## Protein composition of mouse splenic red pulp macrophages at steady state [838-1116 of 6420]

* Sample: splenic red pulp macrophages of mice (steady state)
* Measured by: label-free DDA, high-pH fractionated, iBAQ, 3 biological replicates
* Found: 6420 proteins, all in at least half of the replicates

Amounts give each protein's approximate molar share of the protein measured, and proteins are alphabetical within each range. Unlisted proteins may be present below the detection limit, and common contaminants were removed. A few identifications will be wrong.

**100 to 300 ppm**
Acot9; Adh5; Aifm1; Atic; Bsg; Cenpv; Cers2; Cisd1; Coro1c; Cpne3; Cpt2; Dnajc8; Ewsr1.
Fgg; Gatm; Got1; Gstk1; Hadh; Hp; Khsrp; Lgals3bp; Lnpep; Lsp1; Ndufa3; Ndufs7; Nono.
Numa1; Pak2; Picalm; Pip4k2a; Pml; Prpf19; Psmb10; Psmc5; Rap1a; Rcc2; Rragc; Rtn4; RTRAF.
Ruvbl1; Ruvbl2; Sdf2l1; Sdhc; Serpina1d; Sirpa; Snap23; Snd1; Ssb; Ssbp1; Stam2; Stt3a; Sun2.
Timm9; Tmed5; Tmod3; Tpd52l2; Tsn; Twf2; Txndc5; Txnl1; Txnrd1; U2af1/U2af1l4; Uap1l1; Ube2m.

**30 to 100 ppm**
Acot13; Actr1a; Akr1b10; Aldh4a1; Aldh6a1; Ap1m1; Apbb1ip; Api5; Apmap; Aqp1; Arf6; Arhgap25; Arsb; Asl; Atp8a1; Bax; Bpnt1; Bub3.
Cacybp; Cand1; Capn1; Casp1; Casp3; Cbr2; Cbr4; Cd14; Cd163; Cd2ap; Celf2; Cept1; Clic4; Clint1; Cmpk2; Cnpy3; Colgalt1; Commd2.
Commd3; Copa; Coro7; Cpne1; Cpt1a; Crip2; Cryl1; Cryz; Csf1r; Cyrib; Dctn2; Dcxr; Ddx17; Ddx21; Dek; Dguok; Dhrs7; Dhx15.
Dpp7; Ear1; Eftud2; Eif1/Eif1b; Eif3j1/Eif3j2; Eif4e; Elane; Epn1; Epx; Erap1; Ergic1; Erp44; Etf1; Fcgr4; Fhod1; Flna; Fubp1; Gar1.
Gda; Gdpd1; Glg1; Gltp; Gnai3; Gngt2; Gp1bb; Gpd1l; Gpsm3; Grhpr; Gsta4; H2bu2/H2bc26/H2bc21; Hgsnat; Hibadh; Hip1; Hk3; Hpgds; Icam1.
Idh3b; Igha; Igtp; Inpp5d; Irgm1; Itgb1; Lcp2; Lin7c; Lman1; Lrch4; Lrp1; Lypla1; Man2a1; Man2b2; Mat2a; Mccc1; Mccc2; Micos13.
Mif; Mix23; Mlec; Mndal; Mtdh; Myl3/Myl1; Myo1g; Nans; Napg; Nars1; Ndufa11; Ndufa6; Ndufab1; Ndufb10; Ndufc2; Ndufs6; Ndufv2; Nedd8.
Npepl1; Nras; Nsfl1c; Nt5c3a; Nudc; Nup85; Oat; P01638 (Ig kappa chain V-V region L6); Paox; Pcna; Pdcd6; Pdlim2; Pgls; Pgm1; Pgm2; Pik3r6; Pip4k2b; Plek.
Prkar1a; Prkcb; Prmt1; Prps2; Psmc2; Psmd11; Psmd13; Psmd3; Psmd4; Ptgis; Pycard; Q91V76 (Ester hydrolase C11orf54 homolog); Qki; Rab21; Rab3il1; Rab4b; Rab8a; Rad23b.
Ranbp1; Rangap1; Rap1gds1; Rarres2; Rbbp4; Rbm39; Rer1; Rgs18; Rpl37a; Rprd1b; Rps23; Rsu1; Rtcb; S100a11; S100a4; Sdcbp; Sec13; Serpina3k.
Serpinb9; Serpinc1; Sf3a1; Sf3a3; Sf3b3; Sf3b5; Shmt2; Slc35a4; Snrpa; Snrpb/Snrpn; Snx6; Sp100; Stard5; Stx8; Tap1; Tbca; Thbs1; Timm8a1.
Tm9sf3; Tmco1; Tmem256; Tmem43; Tmt1a; Tmx3; Tomm20; Top1; Tra2b; Trex1; Trim28; Trmt112; Ufc1; Unc93b1; Uqcrh; Vamp5; Was.